# N-Acetylgalactosamine

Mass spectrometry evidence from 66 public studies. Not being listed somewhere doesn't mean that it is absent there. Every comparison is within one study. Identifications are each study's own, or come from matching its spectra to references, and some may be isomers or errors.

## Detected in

  feces (Homo sapiens)	4 studies
  liver (Mus musculus)	4 studies
  blood plasma (Homo sapiens)	3 studies
  cerebrospinal fluid (Homo sapiens)	2 studies
  saliva (Homo sapiens)	2 studies
  blood plasma (Mus musculus)	2 studies
  cultured cells (Acinetobacter johnsonii)	1 study
  cultured cells (Acinetobacter radioresistens)	1 study
  inflorescence (Arabidopsis thaliana)	1 study
  leaf (Arabidopsis thaliana)	1 study
  root (Arabidopsis thaliana)	1 study
  blood plasma (Bos taurus)	1 study
  uterine fluid (Bos taurus)	1 study
  L1 larva (Caenorhabditis elegans)	1 study
  duodenum (Canis lupus familiaris)	1 study
  ileum (Canis lupus familiaris)	1 study
  colon (Canis lupus familiaris)	1 study
  rectum (Canis lupus familiaris)	1 study
  mother bulb (Corydalis yanhusuo)	1 study
  son bulb (Corydalis yanhusuo)	1 study
  head (Drosophila melanogaster)	1 study
  fruit (Eriobotrya japonica)	1 study
  feces (Felis catus)	1 study
  fruit (Fragaria x ananassa)	1 study
  MDA-MB-468 cells (Homo sapiens)	1 study
  blood serum (Homo sapiens)	1 study
  liver (Homo sapiens)	1 study
  glioblastoma stem cells (Homo sapiens)	1 study
  keratinocytes (Homo sapiens)	1 study
  K562 cells (Homo sapiens)	1 study
  breast milk (Homo sapiens)	1 study
  feces (Homo sapiens with microbial community)	1 study
  urine (Homo sapiens)	1 study
  thyroid (Homo sapiens)	1 study
  cerebellum (Homo sapiens)	1 study
  inferior temporal gyrus (Homo sapiens)	1 study
  CAR-T cells (Homo sapiens)	1 study
  vitreous humor (Homo sapiens)	1 study
  IMR-90 cells (Homo sapiens)	1 study
  lymphoblastoid cell lines (Homo sapiens)	1 study
  neural progenitor cells (Homo sapiens)	1 study
  iPSC-derived forebrain excitatory neurons (Homo sapiens)	1 study
  leaf (Lactuca sativa)	1 study
  fruit (Malus domestica)	1 study
  pupa (Megachile rotundata)	1 study
  juvenile (Metacarcinus magister)	1 study
  cultured cells (Mortierella alpina)	1 study
  kidney (Mus musculus)	1 study
  quadriceps muscle (Mus musculus)	1 study
  bone marrow-derived macrophages (Mus musculus)	1 study
  blood serum (Mus musculus)	1 study
  heart (Mus musculus)	1 study
  brain (Mus musculus)	1 study
  heart ventricle (Mus musculus)	1 study
  skeletal muscle (Mus musculus)	1 study
  subcutaneous adipose tissue (Mus musculus)	1 study
  lung (Mus musculus)	1 study
  cerebral cortex (Mus musculus)	1 study
  lung tumor-derived cell lines (Mus musculus)	1 study
  feces (Mus musculus)	1 study
  CD4+ T cells (Mus musculus)	1 study
  portal vein plasma (Mus musculus)	1 study
  cecal contents (Mus musculus)	1 study
  hippocampus (Rattus norvegicus)	1 study
  duodenum (Rattus norvegicus)	1 study
  ileum (Rattus norvegicus)	1 study
  placenta (Rattus norvegicus)	1 study
  blood plasma (Rattus norvegicus)	1 study
  cortex (Rattus norvegicus)	1 study
  hypothalamus (Rattus norvegicus)	1 study
  kidney (Rattus norvegicus)	1 study
  colon (Rattus norvegicus)	1 study
  spleen (Rattus norvegicus)	1 study
  ovary (Rattus norvegicus)	1 study
  small intestine (Rattus norvegicus)	1 study
  liver (Rattus norvegicus)	1 study
  cerebral cortex (Rattus norvegicus)	1 study
  cultured cells (Salmonella enterica)	1 study
  cultured cells (Sinorhizobium meliloti)	1 study
  fruit (Solanum lycopersicum)	1 study
  feces (Sus scrofa)	1 study
  cultured cells (Veillonella parvula)	1 study
  small intestine lumen (microbial community with Homo sapiens)	1 study
  stool (microbial community with Homo sapiens)	1 study
  feces (microbial community with Homo sapiens)	1 study

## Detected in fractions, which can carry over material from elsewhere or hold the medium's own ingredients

  cultured cells, culture medium (Acinetobacter johnsonii)	1 study
  cultured cells, culture medium (Acinetobacter radioresistens)	1 study
  oral keratinocytes, culture medium (Homo sapiens)	1 study
  HT-29 cells, culture medium (Homo sapiens)	1 study
  Caco-2 cells, culture medium (Homo sapiens)	1 study
  CAR-T cells, culture medium (Homo sapiens)	1 study
  cultured cells, culture medium (Veillonella parvula)	1 study
  reactor water, culture medium (microbial community)	1 study

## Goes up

  129S6 vs C57BL/6J — cecal contents of male 129S6 mice fed a high-fat diet vs cecal contents of male C57BL/6J mice fed a high-fat diet — 3.1× (n=6)
  Altered Schaedler flora colonization vs germ-free — feces of adult male C57BL/6 mice — 2.2× (n=6)
  specific pathogen free microbiota vs germ-free — feces of adult male C57BL/6 mice — 5.1× (n=6)
  melanized pupae vs red-eye pupae — whole pupae of the alfalfa leafcutting bee Megachile rotundata — 15× (n=20)
  maturity period vs expansion period — son bulbs of field-grown Corydalis yanhusuo — 2.3× (n=3)
  cows with metritis vs matched cows without metritis, on the day of metritis diagnosis — uterine fluid of Holstein dairy cows — 2.1× (n=52)

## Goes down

  Th17 conditions vs no added cytokines, wild type — in vitro differentiated CD4+ T cells from wild-type C57BL/6 mice — 2.5× (n=3)
  pSymB deletion vs wild type — intracellular metabolites of Sinorhizobium meliloti Rm2011 cells grown in M9 minimal medium with sucrose — 1.7× (n=5)
  pSymA and pSymB double deletion vs wild type — intracellular metabolites of Sinorhizobium meliloti Rm2011 cells grown in M9 minimal medium with sucrose — 2.3× (n=5)
  clindamycin with placebo (days 26-28) vs baseline — feces of healthy adult domestic shorthair cats — 2.2× (n=8)
  clindamycin with placebo (end of 21-day treatment) vs baseline — feces of healthy adult domestic shorthair research cats — 4.8× (n=4)
  clindamycin with synbiotic (end of 21-day treatment) vs baseline — feces of healthy adult domestic shorthair research cats — 3.9× (n=7)
  exclusive enteral nutrition diet vs omnivore diet — stool of healthy adult volunteers — 2.5× (n=10)
  age 6 months vs birth — feces of infants and young children — 4× (n=40)
  age 24 months vs birth — feces of infants and young children — 4.7× (n=40)
  glial Ak1 knockdown vs control — heads of adult Drosophila melanogaster — 2× (n=3)
  fragile X syndrome vs isogenic control — human iPSC-derived forebrain excitatory neurons after 4 weeks of maturation — 2× (n=3)

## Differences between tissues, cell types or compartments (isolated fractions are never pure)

  colon vs ileum — intestinal contents of healthy adult dogs — 8.7× higher (n=6)
  portal vein vs cardiac plasma, 129S1 mice — Mus musculus — 1.9× higher (n=6)
  portal vein vs cardiac plasma, 129S6 mice — Mus musculus — 1.7× higher (n=6)
  son bulb vs mother bulb, expansion period — Corydalis yanhusuo — 2.1× lower (n=3)